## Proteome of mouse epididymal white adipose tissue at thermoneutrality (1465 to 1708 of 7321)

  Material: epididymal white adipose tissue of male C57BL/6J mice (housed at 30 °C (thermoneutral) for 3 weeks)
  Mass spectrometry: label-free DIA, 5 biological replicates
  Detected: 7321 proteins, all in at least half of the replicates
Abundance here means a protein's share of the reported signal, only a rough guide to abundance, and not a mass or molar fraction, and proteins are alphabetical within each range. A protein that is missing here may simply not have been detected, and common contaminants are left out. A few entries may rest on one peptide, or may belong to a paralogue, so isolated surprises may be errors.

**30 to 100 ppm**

| gene | accession | name |
| --- | --- | --- |
| Abcd1/Abcd2 | P48410 | ATP-binding cassette sub-family D member 1 |
| Ablim1 | Q8K4G5 | Actin-binding LIM protein 1 |
| Abraxas2 | Q3TCJ1 | BRISC complex subunit Abraxas 2 |
| Acad8 | Q9D7B6 | Isobutyryl-CoA dehydrogenase, mitochondrial |
| Acot2 | Q9QYR9 | Acyl-coenzyme A thioesterase 2, mitochondrial |
| Acot9 | Q9R0X4 | Acyl-coenzyme A thioesterase 9, mitochondrial |
| Acyp1 | P56376 | Acylphosphatase-1 |
| Adissp | Q9D1K7 | Adipose-secreted signaling protein |
| Adrb3 | P25962 | Beta-3 adrenergic receptor |
| Adss2 | P46664 | Adenylosuccinate synthetase isozyme 2 |
| Aifm2 | Q8BUE4 | Ferroptosis suppressor protein 1 |
| Akap12 | Q9WTQ5 | A-kinase anchor protein 12 |
| Akt2 | Q60823 | RAC-beta serine/threonine-protein kinase |
| Alox5ap | P30355 | Arachidonate 5-lipoxygenase-activating protein |
| Ampd3/Ampd1 | O08739 | AMP deaminase 3 |
| Apex1 | P28352 | DNA repair nuclease/redox regulator APEX1 |
| Apoc1 | P34928 | Apolipoprotein C-I |
| Apod | P51910 | Apolipoprotein D |
| Arl3 | Q9WUL7 | ADP-ribosylation factor-like protein 3 |
| Arpin | Q9D0A3 | Arpin |
| Atp6v1f | Q9D1K2 | V-type proton ATPase subunit F |
| Atp6v1g1 | Q9CR51 | V-type proton ATPase subunit G 1 |
| Atxn10 | P28658 | Ataxin-10 |
| Auh | Q9JLZ3 | Methylglutaconyl-CoA hydratase, mitochondrial |
| Bag3 | Q9JLV1 | BAG family molecular chaperone regulator 3 |
| Bche | Q03311 | Cholinesterase |
| Btf3l4 | Q9CQH7 | Transcription factor BTF3 homolog 4 |
| C1qtnf7 | Q8BVD7 | Complement C1q tumor necrosis factor-related protein 7 |
| C4bpa | P08607 | C4b-binding protein |
| C5 | P06684 | Complement C5 |
| C9 | P06683 | Complement component C9 |
| Camk2d | Q6PHZ2 | Calcium/calmodulin-dependent protein kinase type II subunit delta |
| Casp6 | O08738 | Caspase-6 |
| Cbr3 | Q8K354 | Carbonyl reductase [NADPH] 3 |
| Cd1d1 | P11609 | Antigen-presenting glycoprotein CD1d1 |
| Cd38 | P56528 | ADP-ribosyl cyclase/cyclic ADP-ribose hydrolase 1 |
| Cdc37 | Q61081 | Hsp90 co-chaperone Cdc37 |
| Cdh5 | P55284 | Cadherin-5 |
| Cirbp | P60824 | Cold-inducible RNA-binding protein |
| Cma1 | P21844 | Chymase |
| Cmtm6 | Q9CZ69 | CKLF-like MARVEL transmembrane domain-containing protein 6 |
| Cnbp | P53996 | CCHC-type zinc finger nucleic acid binding protein |
| Cnpy3 | Q9DAU1 | Protein canopy homolog 3 |
| Cnrip1 | Q5M8N0 | CB1 cannabinoid receptor-interacting protein 1 |
| Cops2 | P61202 | COP9 signalosome complex subunit 2 |
| Cops5 | O35864 | COP9 signalosome complex subunit 5 |
| Cops6 | O88545 | COP9 signalosome complex subunit 6 |
| Copz1 | P61924 | Coatomer subunit zeta-1 |
| Coro1c | Q9WUM4 | Coronin-1C |
| Cpne1 | Q8C166 | Copine-1 |
| Cpsf6 | Q6NVF9 | Cleavage and polyadenylation specificity factor subunit 6 |
| Creld1 | Q91XD7 | Protein disulfide isomerase Creld1 |
| Crlf3 | Q9Z2L7 | Cytokine receptor-like factor 3 |
| Crocc | Q8CJ40 | Rootletin |
| Cse1l | Q9ERK4 | Exportin-2 |
| Csnk2b | P67871 | Casein kinase II subunit beta |
| Csrp3 | P50462 | Cysteine and glycine-rich protein 3 |
| Ctbp1/Ctbp2 | O88712 | C-terminal-binding protein 1 |
| Ctsa | P16675 | Lysosomal protective protein |
| Ctss | O70370 | Cathepsin S |
| Cyfip1 | Q7TMB8 | Cytoplasmic FMR1-interacting protein 1 |
| Cyp20a1 | Q8BKE6 | Cytochrome P450 20A1 |
| Czib | Q8BHG2 | CXXC motif containing zinc binding protein |
| Dab2 | P98078 | Disabled homolog 2 |
| Dazap1 | Q9JII5 | DAZ-associated protein 1 |
| Dctn6 | Q9WUB4 | Dynactin subunit 6 |
| Ddb1 | Q3U1J4 | DNA damage-binding protein 1 |
| Ddx3y/Ddx3x | Q62095 | ATP-dependent RNA helicase DDX3Y |
| Dhx9 | O70133 | ATP-dependent RNA helicase A |
| Dnaja1 | P63037 | DnaJ homolog subfamily A member 1 |
| Dnajc11 | Q5U458 | DnaJ homolog subfamily C member 11 |
| Dnm2 | P39054 | Dynamin-2 |
| Dync1li2 | Q6PDL0 | Cytoplasmic dynein 1 light intermediate chain 2 |
| Echdc2 | Q3TLP5 | Enoyl-CoA hydratase domain-containing protein 2, mitochondrial |
| Eepd1 | Q3TGW2 | Endonuclease/exonuclease/phosphatase family domain-containing protein 1 |
| Efhd2 | Q9D8Y0 | EF-hand domain-containing protein D2 |
| Eif2s3x/Eif2s3y | Q9Z0N1 | Eukaryotic translation initiation factor 2 subunit 3, X-linked |
| Eif3c | Q8R1B4 | Eukaryotic translation initiation factor 3 subunit C |
| Eif4e | P63073 | Eukaryotic translation initiation factor 4E |
| Emc1 | Q8C7X2 | ER membrane protein complex subunit 1 |
| Emc2 | Q9CRD2 | ER membrane protein complex subunit 2 |
| Emd | O08579 | Emerin |
| Eml2 | Q7TNG5 | Echinoderm microtubule-associated protein-like 2 |
| Epb42/F13a1 | P49222 | Protein 4.2 |
| Eps15l1 | Q60902 | Epidermal growth factor receptor substrate 15-like 1 |
| Erap1 | Q9EQH2 | Endoplasmic reticulum aminopeptidase 1 |
| Etf1 | Q8BWY3 | Eukaryotic peptide chain release factor subunit 1 |
| Fam162a | Q9D6U8 | Protein FAM162A |
| Fbl | P35550 | rRNA 2'-O-methyltransferase fibrillarin |
| Fbln1 | Q08879 | Fibulin-1 |
| Fdx1 | P46656 | Adrenodoxin, mitochondrial |
| Fkbp15 | Q6P9Q6 | FK506-binding protein 15 |
| Fkbp9 | Q9Z247 | Peptidyl-prolyl cis-trans isomerase FKBP9 |
| Fundc2 | Q9D6K8 | FUN14 domain-containing protein 2 |
| Gart | Q64737 | Trifunctional purine biosynthetic protein adenosine-3 |
| Gcsh | Q91WK5 | Glycine cleavage system H protein, mitochondrial |
| Ggt5 | Q9Z2A9 | Glutathione hydrolase 5 proenzyme |
| Gimap4 | Q99JY3 | GTPase IMAP family member 4 |
| Glg1 | Q61543 | Golgi apparatus protein 1 |
| Glrx | Q9QUH0 | Glutaredoxin-1 |
| Gnmt | Q9QXF8 | Glycine N-methyltransferase |
| Gpc4/Gpc6 | P51655 | Glypican-4 |
| Gphn | Q8BUV3 | Gephyrin |
| Gps1 | Q99LD4 | COP9 signalosome complex subunit 1 |
| Grb2 | Q60631 | Growth factor receptor-bound protein 2 |
| Gspt1 | Q8R050 | Eukaryotic peptide chain release factor GTP-binding subunit ERF3A |
| Gtf3c4 | Q8BMQ2 | General transcription factor 3C polypeptide 4 |
| Gys1 | Q9Z1E4 | Glycogen [starch] synthase, muscle |
| H2-Ab1 | P06342 | H-2 class II histocompatibility antigen, A-Q beta chain |
| Hbb-y | P02104 | Hemoglobin subunit epsilon-Y2 |
| Hexb | P20060 | Beta-hexosaminidase subunit beta |
| Hip1 | Q8VD75 | Huntingtin-interacting protein 1 |
| Hras | Q61411 | GTPase HRas |
| Ilk | O55222 | Scaffold protein ILK |
| Isoc2a | P85094 | Isochorismatase domain-containing protein 2A |
| Itga1 | Q3V3R4 | Integrin alpha-1 |
| Itih1 | Q61702 | Inter-alpha-trypsin inhibitor heavy chain H1 |
| Jchain | P01592 | Immunoglobulin J chain |
| Kank2 | Q8BX02 | KN motif and ankyrin repeat domain-containing protein 2 |
| Kdm1a | Q6ZQ88 | Lysine-specific histone demethylase 1A |
| Klkb1 | P26262 | Plasma kallikrein |
| Kpna4/Kpna3 | O35343 | Importin subunit alpha-3 |
| Lbr | Q3U9G9 | Delta(14)-sterol reductase LBR |
| Ldah | Q8BVA5 | Lipid droplet-associated hydrolase |
| Lgals12 | Q91VD1 | Galectin-12 |
| Lipg | Q9WVG5 | Endothelial lipase |
| Lnpep | Q8C129 | Leucyl-cystinyl aminopeptidase |
| Lpin1 | Q91ZP3 | Phosphatidate phosphatase LPIN1 |
| Lsm3 | P62311 | U6 snRNA-associated Sm-like protein LSm3 |
| Ltc4s | Q60860 | Leukotriene C4 synthase |
| Magt1 | Q9CQY5 | Dolichyl-diphosphooligosaccharide--protein glycosyltransferase subunit MAGT1 |
| Map4 | P27546 | Microtubule-associated protein 4 |
| Mapk10/Mapk9 | Q61831 | Mitogen-activated protein kinase 10 |
| Mb | P04247 | Myoglobin |
| Mettl26 | Q9DCS2 | Methyltransferase-like 26 |
| Mettl8 | A2AUU0 | tRNA N(3)-cytidine methyltransferase METTL8, mitochondrial |
| Mpc1 | P63030 | Mitochondrial pyruvate carrier 1 |
| Mpst | Q99J99 | 3-mercaptopyruvate sulfurtransferase |
| Mri1 | Q9CQT1 | Methylthioribose-1-phosphate isomerase |
| Mtnd1 | P03888 | NADH-ubiquinone oxidoreductase chain 1 |
| Mup3 | P04939 | Major urinary protein 3 |
| Myg1 | Q9JK81 | MYG1 exonuclease |
| Mylk | Q6PDN3 | Myosin light chain kinase, smooth muscle |
| Myo1b | P46735 | Unconventional myosin-Ib |
| Naga | Q9QWR8 | Alpha-N-acetylgalactosaminidase |
| Naxd | Q9CZ42 | ATP-dependent (S)-NAD(P)H-hydrate dehydratase |
| Ncl | P09405 | Nucleolin |
| Ncln | Q8VCM8 | BOS complex subunit NCLN |
| Ncstn | P57716 | Nicastrin |
| Ndrg1 | Q62433 | Protein NDRG1 |
| Ndufa12 | Q7TMF3 | NADH dehydrogenase [ubiquinone] 1 alpha subcomplex subunit 12 |
| Ndufa3 | Q9CQ91 | NADH dehydrogenase [ubiquinone] 1 alpha subcomplex subunit 3 |
| Ndufa6 | Q9CQZ5 | NADH dehydrogenase [ubiquinone] 1 alpha subcomplex subunit 6 |
| Ndufb1 | P0DN34 | NADH dehydrogenase [ubiquinone] 1 beta subcomplex subunit 1 |
| Ndufb6 | Q3UIU2 | NADH dehydrogenase [ubiquinone] 1 beta subcomplex subunit 6 |
| Nenf | Q9CQ45 | Neudesin |
| Nfic/Nfix/Nfib/… | P70255 | Nuclear factor 1 C-type |
| Nqo2 | Q9JI75 | Ribosyldihydronicotinamide dehydrogenase [quinone] |
| Numa1 | E9Q7G0 | Nuclear mitotic apparatus protein 1 |
| Ociad1 | Q9CRD0 | OCIA domain-containing protein 1 |
| P06330 | P06330 | Ig heavy chain V region AC38 205.12 |
| Pakap | O54931 | PALM2-AKAP2 fusion protein |
| Pde3b | Q61409 | cGMP-inhibited 3',5'-cyclic phosphodiesterase 3B |
| Pdlim7 | Q3TJD7 | PDZ and LIM domain protein 7 |
| Pea15 | Q62048 | Astrocytic phosphoprotein PEA-15 |
| Pepd | Q11136 | Xaa-Pro dipeptidase |
| Pex19 | Q8VCI5 | Peroxisomal biogenesis factor 19 |
| Pfkp | Q9WUA3 | ATP-dependent 6-phosphofructokinase, platelet type |
| Pik3r1 | P26450 | Phosphatidylinositol 3-kinase regulatory subunit alpha |
| Pklr | P53657 | Pyruvate kinase PKLR |
| Plbd2 | Q3TCN2 | Putative phospholipase B-like 2 |
| Plod3 | Q9R0E1 | Multifunctional procollagen lysine hydroxylase and glycosyltransferase LH3 |
| Pnpo | Q91XF0 | Pyridoxine-5'-phosphate oxidase |
| Ppa2 | Q91VM9 | Inorganic pyrophosphatase 2, mitochondrial |
| Ppic | P30412 | Peptidyl-prolyl cis-trans isomerase C |
| Ppid | Q9CR16 | Peptidyl-prolyl cis-trans isomerase D |
| Ppp2r1b | Q7TNP2 | Serine/threonine-protein phosphatase 2A 65 kDa regulatory subunit A beta isoform |
| Ppp2r5e/Ppp2r5a | Q61151 | Serine/threonine-protein phosphatase 2A 56 kDa regulatory subunit epsilon isoform |
| Ppp3cb/Ppp3ca | P48453 | Serine/threonine-protein phosphatase 2B catalytic subunit beta isoform |
| Ppt1 | O88531 | Palmitoyl-protein thioesterase 1 |
| Preb | Q9WUQ2 | Guanine nucleotide-exchange factor SEC12 |
| Prep | Q9QUR6 | Prolyl endopeptidase |
| Prkar1a | Q9DBC7 | cAMP-dependent protein kinase type I-alpha regulatory subunit |
| Prodh | Q9WU79 | Proline dehydrogenase 1, mitochondrial |
| Psmb8 | P28063 | Proteasome subunit beta type-8 |
| Psmc5 | P62196 | 26S proteasome regulatory subunit 8 |
| Psmd3 | P14685 | 26S proteasome non-ATPase regulatory subunit 3 |
| Psmd5 | Q8BJY1 | 26S proteasome non-ATPase regulatory subunit 5 |
| Ptgr3 | Q8BGC4 | Prostaglandin reductase-3 |
| Puf60 | Q3UEB3 | Poly(U)-binding-splicing factor PUF60 |
| Qsox1 | Q8BND5 | Sulfhydryl oxidase 1 |
| Rab21 | P35282 | Ras-related protein Rab-21 |
| Rab8b | P61028 | Ras-related protein Rab-8B |
| Rcn1 | Q05186 | Reticulocalbin-1 |
| Rexo2 | Q9D8S4 | Oligoribonuclease, mitochondrial |
| Rgcc | Q9DBX1 | Regulator of cell cycle RGCC |
| Rnf20 | Q5DTM8 | E3 ubiquitin-protein ligase BRE1A |
| Rpl31 | P62900 | Large ribosomal subunit protein eL31 |
| Rpl36a | P83882 | Large ribosomal subunit protein eL42 |
| Rps17 | P63276 | Small ribosomal subunit protein eS17 |
| Rtcb | Q99LF4 | RNA-splicing ligase RtcB homolog |
| Ruvbl1 | P60122 | RuvB-like 1 |
| Sae1 | Q9R1T2 | SUMO-activating enzyme subunit 1 |
| Sardh | Q99LB7 | Sarcosine dehydrogenase, mitochondrial |
| Sbds | P70122 | Ribosome maturation protein SBDS |
| Sccpdh | Q8R127 | Saccharopine dehydrogenase-like oxidoreductase |
| Selenop | P70274 | Selenoprotein P |
| Serpinb1a | Q9D154 | Leukocyte elastase inhibitor A |
| Serpind1 | P49182 | Heparin cofactor 2 |
| Sf3b3 | Q921M3 | Splicing factor 3B subunit 3 |
| Sigmar1 | O55242 | Sigma non-opioid intracellular receptor 1 |
| Slc1a3 | P56564 | Excitatory amino acid transporter 1 |
| Slc25a22 | Q9D6M3 | Mitochondrial glutamate carrier 1 |
| Smarce1 | O54941 | SWI/SNF-related matrix-associated actin-dependent regulator of chromatin subfamily E member 1 |
| Smurf1 | Q9CUN6 | E3 ubiquitin-protein ligase SMURF1 |
| Snrpd2 | P62317 | Small nuclear ribonucleoprotein Sm D2 |
| Snrpe | P62305 | Small nuclear ribonucleoprotein E |
| Sntb2 | Q61235 | Beta-2-syntrophin |
| Snx6 | Q6P8X1 | Sorting nexin-6 |
| Sorbs2 | Q3UTJ2 | Sorbin and SH3 domain-containing protein 2 |
| Ssr4 | Q62186 | Translocon-associated protein subunit delta |
| Stx18 | Q8VDS8 | Syntaxin-18 |
| Stx4 | P70452 | Syntaxin-4 |
| Suox | Q8R086 | Sulfite oxidase, mitochondrial |
| Surf4 | Q64310 | Surfeit locus protein 4 |
| Susd2 | Q9DBX3 | Sushi domain-containing protein 2 |
| Syngr2 | O55101 | Synaptogyrin-2 |
| Thbs1 | P35441 | Thrombospondin-1 |
| Thop1 | Q8C1A5 | Thimet oligopeptidase |
| Tmed2 | Q9R0Q3 | Transmembrane emp24 domain-containing protein 2 |
| Tmem182 | B2RVY9 | Transmembrane protein 182 |
| Tnpo1 | Q8BFY9 | Transportin-1 |
| Tom1 | O88746 | Target of Myb1 membrane trafficking protein |
| Tpp2 | Q64514 | Tripeptidyl-peptidase 2 |
| Tra2b | P62996 | Transformer-2 protein homolog beta |
| Trappc12 | Q8K2L8 | Trafficking protein particle complex subunit 12 |
| Trim32 | Q8CH72 | E3 ubiquitin-protein ligase TRIM32 |
| Ttc38 | A3KMP2 | Tetratricopeptide repeat protein 38 |
| Uap1l1/Uap1 | Q3TW96 | UDP-N-acetylhexosamine pyrophosphorylase-like protein 1 |
| Uck1 | P52623 | Uridine-cytidine kinase 1 |
| Vps25 | Q9CQ80 | Vacuolar protein-sorting-associated protein 25 |
| Vtn | P29788 | Vitronectin |
| Yap1 | P46938 | Transcriptional coactivator YAP1 |
| Ykt6 | Q9CQW1 | Synaptobrevin homolog YKT6 |